Caenorhabditis elegans CELE_T18D3.1 (WD repeat-containing protein 89)

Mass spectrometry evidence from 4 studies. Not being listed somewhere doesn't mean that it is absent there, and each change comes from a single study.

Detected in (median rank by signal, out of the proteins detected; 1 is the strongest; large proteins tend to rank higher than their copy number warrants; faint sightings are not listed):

whole animal: no. 3200 of 6000 (1 study)
young adult: no. 3600 of 5400 (1 study)

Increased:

UV-B (60 mJ/cm2, 6 h) vs mock treatment [whole L1 larvae of Caenorhabditis elegans (wild type N2)]: 1.5x (n=5)
day 6 vs day 0, wild type [insoluble protein aggregates from Caenorhabditis elegans]: 2.9x (n=3)
ufd-3 mutant vs wild type [whole Caenorhabditis elegans worms]: 1.6x (n=3)

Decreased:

cisplatin (300 ug/ml, 6 h) vs untreated [1-day-old adult Caenorhabditis elegans wild-type worms]: 2.4x (n=4)